Title: Stromal interaction molecule 2 (Stim2) in Mus musculus

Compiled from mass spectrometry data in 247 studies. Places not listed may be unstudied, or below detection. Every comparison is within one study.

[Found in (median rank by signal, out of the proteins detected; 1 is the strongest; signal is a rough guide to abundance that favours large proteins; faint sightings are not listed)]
• intestinal crypts [#910 of 4100 (1 study)]
• activated CD4+ T cells [#1100 of 4600 (2 studies)]
• induced regulatory T cells [#1200 of 3800 (1 study)]
• muscle [#1300 of 3500 (1 study)]
• KP-1 cells [#1500 of 3600 (1 study)]
• liver endothelial cells [#1600 of 4100 (1 study)]
• brain endothelial cells [#2000 of 4900 (4 studies, 1600 to 2300)]
• MH22a cells [#2200 of 6300 (1 study)]
• forebrain excitatory neurons [#2000 of 4700 (1 study)]
• pancreas [#2500 of 7400 (2 studies, 1400 to 3600)]
• hippocampal CA pyramidal cell layer [#1800 of 3800 (1 study)]
• B cells [#2500 of 7500 (1 study)]
• colon epithelium (Mus musculus with Citrobacter rodentium) [#2300 of 6300 (1 study)]
• glomeruli [#3100 of 9700 (1 study)]
• GT1-7 cells [#1900 of 3700 (1 study)]
• colon [#2900 of 8200 (4 studies, 410 to 4700)]
• Paneth cells (Mus musculus with Salmonella enterica) [#2200 of 4600 (1 study)]
• ML-1 cells [#2700 of 7000 (1 study)]
• quadriceps muscle [#2200 of 4700 (2 studies, 1700 to 2800)]
• primary myoblasts [#2400 of 5000 (2 studies, 1700 to 3100)]
• MIN6 cells [#3000 of 8300 (1 study)]
• hippocampus [#2400 of 5100 (24 studies, middle half 1900 to 2600)]
• Paneth cells [#2300 of 4600 (1 study)]
• gastric epithelial cells [#2300 of 4400 (1 study)]
• lymph node T cells [#2900 of 7000 (1 study)]
• dentate gyrus [#2100 of 3800 (2 studies, 1800 to 2500)]
• KPK cells [#2100 of 3700 (1 study)]
• glomerular endothelial cells [#2300 of 4000 (1 study)]
• podocytes [#3100 of 7400 (1 study)]
• C2C12 myotubes [#2700 of 5400 (2 studies, 2500 to 2900)]
• cortical neurons (Mus musculus with West Nile virus) [#2600 of 4800 (1 study)]
• colon epithelial cells [#2800 of 5800 (4 studies, 2600 to 3100)]
• prefrontal cortex [#3000 of 6200 (3 studies, 2600 to 3100)]
• Th2 cells [#3200 of 7200 (2 studies, 3100 to 3300)]
• E0771 cells [#2900 of 6000 (1 study)]
• hippocampal neurons [#3400 of 8000 (1 study)]
• pancreatic cancer cells [#3300 of 7100 (1 study)]
• bone marrow neutrophils [#2600 of 4100 (2 studies, 2500 to 2600)]
• B16-F10 cells [#3400 of 7400 (1 study)]
• brain [#3100 of 5900 (18 studies, middle half 2600 to 3400)]
• cerebral cortex [#3300 of 6500 (6 studies, 2800 to 4200)]
• heart [#2900 of 5100 (2 studies, 2000 to 3900)]
• intestine [#2700 of 4500 (1 study)]
• CD4+ T cells [#3500 of 7200 (4 studies, 3400 to 3800)]
• Th17 cells [#3300 of 6000 (1 study)]
• forebrain [#3700 of 7600 (1 study)]
• proximal colon [#3300 of 5900 (1 study)]
• hepatoma cells [#4000 of 8600 (1 study)]
• lung [#3600 of 7000 (9 studies, middle half 2500 to 5200)]
• lung adenocarcinoma cells [#3200 of 5500 (1 study)]
• T cells [#3700 of 7400 (1 study)]
• naive CD4+ T cells [#2900 of 4500 (1 study)]
• spinal cord neural stem cells [#3200 of 5400 (1 study)]
• testis [#4100 of 8900 (2 studies)]
• NSC-34 cells [#3500 of 6300 (1 study)]
• liver [#3500 of 6400 (21 studies, middle half 3100 to 4100)]
• intestinal epithelial cells [#3700 of 7300 (1 study)]
• liver sinusoidal endothelial cells [#3500 of 6500 (1 study)]
• MEF cells [#3100 of 5100 (1 study)]
• fibroblasts [#3900 of 7900 (1 study)]
• retina [#3800 of 7300 (1 study)]
• spinal cord stem cell cultures [#3100 of 4900 (1 study)]
• bone marrow-derived macrophages [#3900 of 7800 (3 studies, 3800 to 5000)]
• bEnd.3 cells [#3300 of 5600 (1 study)]
• kidney medullary cells [#2900 of 4200 (1 study)]
• MutuDC cells [#3600 of 6400 (1 study)]
• skeletal muscle [#3600 of 6500 (3 studies, 2300 to 4000)]
• olfactory bulb [#3200 of 5200 (2 studies, 2400 to 4100)]
• striatum [#3500 of 6100 (6 studies, 3000 to 4100)]
• kidney glomerulus [#4200 of 8800 (1 study)]
• cerebellum [#3700 of 6700 (4 studies, 2800 to 4500)]
• pericytes [#3200 of 5000 (1 study)]
• large intestine [#3900 of 7300 (1 study)]
• immortalized bone marrow-derived macrophages [#3300 of 5100 (1 study)]
• thalamus [#4400 of 8800 (1 study)]
• bone marrow [#4100 of 7600 (2 studies, 3800 to 4400)]
• CD8+ T cells [#4000 of 7100 (8 studies, middle half 3600 to 4200)]
• lung fibroblasts [#4000 of 7100 (1 study)]
• Ba/F3 cells [#3300 of 4900 (1 study)]
• small intestine epithelium [#3300 of 4900 (1 study)]
• soleus muscle [#3300 of 4800 (1 study)]
• embryonic fibroblasts [#4000 of 6800 (11 studies, middle half 3100 to 4400)]
• neural stem cells [#3900 of 6500 (2 studies, 1900 to 5800)]
• γδT17 cells [#3800 of 6100 (1 study)]
• tenocytes [#3800 of 6200 (1 study)]
• hepatocytes [#4200 of 7100 (2 studies, 4100 to 4300)]
• spleen [#4300 of 7400 (4 studies, 2100 to 4300)]
• muscle stem cells [#4100 of 6900 (1 study)]
• cortical neurons [#4400 of 7700 (2 studies, 4300 to 4500)]
• C2C12 cells [#4300 of 7200 (1 study)]
• hypothalamus [#3900 of 6000 (1 study)]
• distal colon [#3900 of 6000 (1 study)]
• mast cells [#4200 of 6600 (1 study)]
• cortical astrocytes [#4200 of 6500 (1 study)]
• glomerulus [#4200 of 6300 (3 studies, 3800 to 4800)]
• NIH-3T3 cells [#4200 of 6200 (2 studies, 3700 to 4600)]
• kidney [#4100 of 6000 (3 studies, 2700 to 5200)]
• paw skin [#4400 of 6900 (2 studies, 4400 to 4500)]
• embryonic stem cells [#4400 of 6800 (3 studies, 2800 to 4900)]
• diaphragm [#4200 of 6100 (1 study)]
• brown adipose tissue [#4200 of 6300 (2 studies, 3000 to 5400)]
• N9 microglia [#4200 of 6300 (1 study)]
• dorsal root ganglion [#5100 of 8800 (2 studies, 4700 to 5400)]
• ileum [#4200 of 6100 (1 study)]
• blood progenitor cells [#4900 of 8300 (1 study)]
• thymus [#4900 of 8000 (1 study)]
• pancreatic islets [#5100 of 8500 (2 studies, 5000 to 5200)]
• bone marrow inflammatory monocytes [#4600 of 6700 (1 study)]
• sciatic nerve [#4700 of 7200 (2 studies, 4500 to 5000)]
• gonadal white adipocytes [#4900 of 7600 (1 study)]
• stomach [#4900 of 7700 (2 studies, 4200 to 5700)]
• Hepa 1-6 cells [#5000 of 7800 (1 study)]
• thoracic aorta [#5100 of 7900 (1 study)]
• spinal cord macrophages [#5200 of 8400 (1 study)]
• anterior presomitic mesoderm [#5000 of 7500 (1 study)]
• spermatocytes [#4900 of 7000 (1 study)]
• hippocampal graft (Homo sapiens with Mus musculus) [#5100 of 7600 (1 study)]
• primary neurons [#5600 of 9200 (1 study)]
• somites [#5100 of 7500 (1 study)]
• Neuro-2a cells [#5000 of 7200 (2 studies, 4800 to 5200)]
• visceral adipose tissue [#5700 of 8700 (1 study)]
• subcutaneous adipose tissue [#5900 of 8700 (1 study)]

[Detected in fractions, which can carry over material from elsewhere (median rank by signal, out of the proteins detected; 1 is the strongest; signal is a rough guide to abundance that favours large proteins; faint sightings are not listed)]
• small intestinal epithelial cells, membranes [#1600 of 6400 (1 study)]
• bone marrow, membranes [#2000 of 8900 (1 study)]
• hippocampus, synaptosomes [#2400 of 8100 (1 study)]

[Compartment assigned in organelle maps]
• endoplasmic reticulum [cortical neurons]

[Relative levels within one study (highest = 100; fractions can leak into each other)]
• fractions of neural stem cells: nucleus 100, whole 53, cytosol 16
• hippocampus 100, septum 77, frontal cortex 61, striatum 45, down to olfactory bulb 34
• fractions of 4T1 cells: motile vesicles 100, 2800 g pellet 40, blebbisomes 38, large extracellular vesicles 19, down to small extracellular vesicles 7

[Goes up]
• activated vs naive — primary B cells from mouse lymph nodes — 1.8x (n=3)
• anti-CD40 (40 h) vs naive — B cells purified from lymph nodes of adult C57BL/6 mice — 1.6x (n=3)
• anti-CD40 + IL-4 (40 h) vs naive — B cells purified from lymph nodes of adult C57BL/6 mice — 2.4x (n=3)
• anti-IgM (40 h) vs naive — B cells purified from lymph nodes of adult C57BL/6 mice — 2.8x (n=3)
• anti-IgM + anti-CD40 (40 h) vs naive — B cells purified from lymph nodes of adult C57BL/6 mice — 2.3x (n=3); this study has 2 more such comparisons
• Compound 27 Elovl1 inhibitor (5 days) vs vehicle — cytoplasmic fraction of bone marrow cells from INR leukemic mice co-cultured with bone marrow endothelial cells — 1.8x (n=3)
• Compound 27 Elovl1 inhibitor (7 days) vs vehicle — membrane fraction of bone marrow cells from INR leukemic mice co-cultured with bone marrow endothelial cells — 1.8x (n=3)
• LPS (10 ng/ml, 24 h) vs untreated — bone marrow-derived macrophages differentiated in vitro with M-CSF from C57BL/6J mice — 1.5x (n=4)
• 4 weeks vs 1 week of age — brain of C57BL/6J mice — 1.8x (n=9)
• high-fat diet vs normal chow diet — interscapular brown adipose tissue of mice — 1.4x (n=4)
• CD3/CD28 stimulation for 48 h vs not stimulated, Foxk1 knockout — CD8+ T cells from wild-type mice — 1.8x (n=4)
• Foxn1 overexpression vs GFP control, both in normoxia — cultured mouse keratinocytes co-cultured with dermal fibroblasts — 1.6x
• Foxn1 overexpression vs GFP control, both in hypoxia — cultured mouse keratinocytes co-cultured with dermal fibroblasts — 1.7x
• 4 weeks vs 1 week of age — kidney of C57BL/6J mice — 3.3x (n=10)
• DEN-induced tumor vs saline-treated liver — mitochondria isolated from liver of adult C3H/HeJ mice — 2.6x (n=8)
• Neisseria OMVs (50 µg/mL, 24 h) vs PBS — mouse macrophages in culture — 2.2x (n=3)
• poly(I:C) (10 µg/ml, 24 h) vs untrained — macrophages differentiated in culture from mouse Hoxb8 progenitors with M-CSF — 1.8x (n=4)
• CpG vs mock — MutuDC dendritic cell line from mouse — 1.5x (n=3)
• bafilomycin A1 vs mock — MutuDC dendritic cell line from mouse — 1.6x (n=3)
• ERK inhibitor (24 h) vs DMSO — primary myoblasts isolated from mouse gastrocnemius muscle and expanded in culture — 1.8x (n=3)
• zygotene vs leptotene spermatocytes — sorted male germ cells from mouse testis — 1.7x (n=3)
• hypoxia vs normoxia, wild type — murine T cells — 1.5x (n=4)
• young plasma sEV injection vs PBS injection — testis of 21-month-old male C57BL/6J mice — 3.1x (n=4)

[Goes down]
• TLR9 ligand added vs none, in wild-type B cells stimulated with anti-IgM and anti-CD40 — splenic CD23+ B cells from mice, purified and stimulated in vitro — 1.4x (n=4)
• TLR9 ligand added vs none, in Rock1 knockout B cells stimulated with anti-IgM and anti-CD40 — splenic CD23+ B cells from mice, purified and stimulated in vitro — 1.6x (n=4)
• LPS plus dexamethasone vs LPS alone (24 h) — bone marrow-derived macrophages differentiated in vitro with M-CSF from C57BL/6J mice — 1.6x (n=4)
• day 3 vs day 0 of reprogramming, wild-type — mouse embryonic fibroblasts and early iPSC colonies during reprogramming with Yamanaka factors — 1.9x (n=3)
• day 3 vs day 0 of reprogramming, CYLD-deficient — mouse embryonic fibroblasts and early iPSC colonies during reprogramming with Yamanaka factors — 2x (n=3)
• 8 weeks high-fat diet vs 8 weeks regular chow — epididymal visceral white adipose tissue of mice — quantified only in chow 8 wk (n=5)
• 4 weeks high-fat diet then 4 weeks chow vs 8 weeks regular chow — epididymal visceral white adipose tissue of mice — quantified only in chow 8 wk (n=5)
• Slc33a1 knockout with empty vector vs Slc33a1 cDNA add-back — Slc33a1 knockout KPK mouse lung cancer cells — 1.8x (n=3)
• liver-specific Lonp1 knockout vs wild type — liver of mice — 1.7x (n=3)
• 24 h 2D culture of primary hepatocytes vs whole liver — primary hepatocytes isolated from liver of adult male C57BL/6NTac mice and 2D-cultured vs liver of adult male C57BL/6NTac mice — 4.8x (n=8)
• treated vs untreated — proximal colon of mice — 1.6x (n=8)

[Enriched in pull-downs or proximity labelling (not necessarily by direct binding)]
• Twinkle-K320E-APEX2 vs empty vector — APEX2 proximity-labelling streptavidin pull-downs from mouse C2C12 myoblasts — quantified only in K320E-APEX2 (n=3)
• alpha-adducin pull-down vs control IgG — co-immunoprecipitates from cultured mouse hippocampal neurons (DIV 20) — quantified only in adducin bait (n=2)
• hydroxylamine-treated vs no-hydroxylamine control, untreated cells — acyl-biotin exchange pull-downs from immortalized mouse bone marrow-derived macrophages — 13x (n=3)
• biotin added vs no biotin, after yeast cell uptake — streptavidin pull-downs from mouse MuTuDC dendritic cells expressing TurboID-IRAP — 2.9x (n=4)
• Anxa1-Cre APEX2 pull-down vs Cre-negative control, Lrrk2 G2019S vehicle — streptavidin pull-downs of APEX2-biotinylated proteins from the striatum of adult mice with Anxa1-Cre-targeted dopamine axons — quantified only in G2019S vehicle (n=3)
• Anxa1-Cre APEX2 pull-down vs Cre-negative control, Lrrk2 G2019S vehicle — streptavidin pull-downs of APEX2-biotinylated proteins from the substantia nigra pars compacta of adult mice with Anxa1-Cre-targeted dopamine neurons — 36x (n=3)

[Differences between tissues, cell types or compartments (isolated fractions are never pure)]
• MoVes vs small EVs — extracellular vesicles from mouse 4T1 breast cancer cells — 15x higher (n=3)
• MoVes vs large EVs — extracellular vesicles from mouse 4T1 breast cancer cells — 4.5x higher (n=3)
• dentate gyrus granule cells vs CA pyramidal cells — Mus musculus — 3.6x lower (n=2)
• hippocampus vs cerebral cortex — Mus musculus — 2.6x higher (n=16)
• kidney vs brain — Mus musculus — 1.5x lower (n=2)
• kidney vs liver, ZT4 — Mus musculus nuclear extract — 2.4x lower (n=3)
• kidney vs liver, ZT7 — Mus musculus nuclear extract — 3x lower (n=3)
• kidney vs liver, ZT10 — Mus musculus nuclear extract — 1.9x lower (n=3)
• mesangial cells vs endothelial cells — Mus musculus — 2.8x lower (n=5)
• nucleus vs whole cell input — mouse neural stem cells — 1.8x higher (n=4)
• nucleus vs cytosol — mouse neural stem cells — 5.6x higher (n=4)
• podocytes vs endothelial cells — Mus musculus — quantified only in endothelial (n=5)

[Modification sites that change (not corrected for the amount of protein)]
• S28 phosphorylation (P83093): JAK2 V617F vs wild-type JAK2, both untreated — mouse Ba/F3 pro-B cells expressing JAK2 — 3.1x higher (n=4)
• S28 phosphorylation (P83093): EPO vs untreated, wild-type JAK2 — mouse Ba/F3 pro-B cells expressing JAK2 — 2.2x higher (n=4)
• S28 phosphorylation (P83093): pilocarpine-induced status epilepticus vs mock treatment, both 24 h after, diazepam given to both — hippocampus of adult male C57BL/6N mice — 1.4x higher (n=4)
• S518 phosphorylation (P83093): JAK2 V617F vs wild-type JAK2, both untreated — mouse Ba/F3 pro-B cells expressing JAK2 — 1.8x lower (n=4)
• S518 phosphorylation (P83093): EPO vs untreated, wild-type JAK2 — mouse Ba/F3 pro-B cells expressing JAK2 — 1.9x lower (n=4)
• S518 phosphorylation (P83093): ruxolitinib and EPO vs EPO alone, wild-type JAK2 — mouse Ba/F3 pro-B cells expressing JAK2 — 2x higher (n=4)
• S523 phosphorylation (P83093): dexamethasone vs untreated, both unstimulated — mouse 3T3-L1 adipocytes differentiated in culture — 1.6x lower (n=4)
• S523 phosphorylation (P83093): MEK inhibitor vs DMSO — mouse Ba/F3 pro-B cells expressing JAK2 V617F — 4.7x higher (n=4)
• S523 phosphorylation (P83093): TrkC D240A;D242A knock-in vs wild type — cortex of 4-6 week-old mice — 1.3x higher (n=4)
• S523 phosphorylation (P83093): high KCl (56 mM, 5 min) vs low KCl (5.6 mM, 5 min) — cultured hippocampal neurons from mouse embryos (DIV21) — 1.5x lower (n=4)
• S523 phosphorylation (P83093): TrkC D240A;D242A knock-in vs wild type — hippocampus of 4-week-old mice — 1.4x higher (n=4)
• S523 phosphorylation (P83093): day 3 vs day 1 after plating, Erk1 R84H — mouse NIH3T3 cell clones stably expressing human Erk1 — 3.6x lower (n=3)
• S523 phosphorylation (P83093): day 3 vs day 1 after plating, Erk1 R84S — mouse NIH3T3 cell clones stably expressing human Erk1 — 2.2x lower (n=3)
• S526 phosphorylation (P83093): JAK2 V617F vs wild-type JAK2, both untreated — mouse Ba/F3 pro-B cells expressing JAK2 — quantified only in WT untreated (n=4)
• S526 phosphorylation (P83093): EPO vs untreated, wild-type JAK2 — mouse Ba/F3 pro-B cells expressing JAK2 — quantified only in WT untreated (n=4)
• S609 phosphorylation (P83093): 32 °C vs 37 °C, both in 350 mOsm/l medium — quiescent primary lung fibroblasts from mice, grown to confluence in culture — 1.8x higher (n=2)
• S626 phosphorylation (P83093): insulin (100 nM, 10 min) vs no insulin, in MPQ-treated cells — mouse 3T3-L1 adipocytes differentiated in culture — 1.6x lower (n=4)
• S626 phosphorylation (P83093): dexamethasone vs untreated, both insulin-stimulated — mouse 3T3-L1 adipocytes differentiated in culture — 3x higher (n=4)
• S626 phosphorylation (P83093): antimycin A vs untreated, both insulin-stimulated — mouse 3T3-L1 adipocytes differentiated in culture — 4x higher (n=4)
• S626 phosphorylation (P83093): dexamethasone vs untreated, both unstimulated — mouse 3T3-L1 adipocytes differentiated in culture — 2.8x higher (n=4)
• S626 phosphorylation (P83093): antimycin A vs untreated, both unstimulated — mouse 3T3-L1 adipocytes differentiated in culture — 2.8x higher (n=4)
• S626 phosphorylation (P83093): HBSS starvation (1 h) vs fed DMEM, in ULK1-re-expressing cells — ULK1/ULK2 double knockout mouse embryonic fibroblasts — 1.7x higher (n=5)
• S626 phosphorylation (P83093): compound 258 (2 h) vs vehicle (2 h) — muscle bundles of mice — 1.9x higher (n=5)
• S626 phosphorylation (P83093): compound 258 (30 min) vs vehicle (30 min) — muscle bundles of mice — 1.9x higher (n=5)
• S626 phosphorylation (P83093): day 3 vs day 1 after plating, Erk1 R84S — mouse NIH3T3 cell clones stably expressing human Erk1 — 2.4x higher (n=3)
• S626 phosphorylation (P83093): BVD-523 vs no inhibitor, Erk1 R84S, day 3 — mouse NIH3T3 cell clones stably expressing human Erk1 — 2.2x lower (n=3)
• S626 phosphorylation (P83093): norepinephrine (30 min) vs untreated — isolated pancreatic islets of mice — 1.3x lower (n=3)
• S635 phosphorylation (P83093): Ybx1 shRNA knockdown vs non-targeting shRNA — mouse Ba/F3 pro-B cells expressing JAK2 V617F — 2.4x higher (n=4)
• S647 phosphorylation (P83093): ruxolitinib and EPO vs EPO alone, wild-type JAK2 — mouse Ba/F3 pro-B cells expressing JAK2 — 1.8x higher (n=4)
• S650 phosphorylation (P83093): Ybx1 shRNA knockdown vs non-targeting shRNA — mouse Ba/F3 pro-B cells expressing JAK2 V617F — quantified only in Ybx1 knockdown (n=4)
• S650 phosphorylation (P83093): TrkC D240A;D242A knock-in vs wild type — hippocampus of 4-week-old mice — 1.3x lower (n=4)
• S650 phosphorylation (P83093): 450 mOsm/l medium vs 350 mOsm/l control, both at 37 °C — quiescent primary lung fibroblasts from mice, grown to confluence in culture — 1.5x lower (n=2)
• S650 phosphorylation (P83093): norepinephrine (30 min) vs untreated — isolated pancreatic islets of mice — 1.4x higher (n=3)
• S661 phosphorylation (P83093): insulin stimulation vs no insulin, both untreated — 3T3-L1 adipocytes differentiated in culture from fibroblasts — 1.9x lower (n=4)
• S661 phosphorylation (P83093): EPO vs untreated, wild-type JAK2 — mouse Ba/F3 pro-B cells expressing JAK2 — 2.1x higher (n=4)
• S661 phosphorylation (P83093): BVD-523 vs no inhibitor, Erk1 R84S, day 3 — mouse NIH3T3 cell clones stably expressing human Erk1 — 4.7x lower (n=3)
• S697 phosphorylation (P83093): enalapril and metoprolol vs saline, in sham-operated mice — left ventricle tissue of adult mice — 2.5x lower (n=6)
• S718 phosphorylation (P83093): dexamethasone vs untreated, both insulin-stimulated — mouse 3T3-L1 adipocytes differentiated in culture — 2.1x higher (n=4)
• S718 phosphorylation (P83093): antimycin A vs untreated, both insulin-stimulated — mouse 3T3-L1 adipocytes differentiated in culture — 2.4x higher (n=4)
• S718 phosphorylation (P83093): dexamethasone vs untreated, both unstimulated — mouse 3T3-L1 adipocytes differentiated in culture — 2.7x higher (n=4)
• S718 phosphorylation (P83093): antimycin A vs untreated, both unstimulated — mouse 3T3-L1 adipocytes differentiated in culture — 2.6x higher (n=4)
• S719 phosphorylation (P83093): ruxolitinib and EPO vs EPO alone, wild-type JAK2 — mouse Ba/F3 pro-B cells expressing JAK2 — quantified only in WT EPO (n=4)
• S719 phosphorylation (P83093): BVD-523 vs no inhibitor, Erk1 R84S, day 3 — mouse NIH3T3 cell clones stably expressing human Erk1 — 4.2x lower (n=3)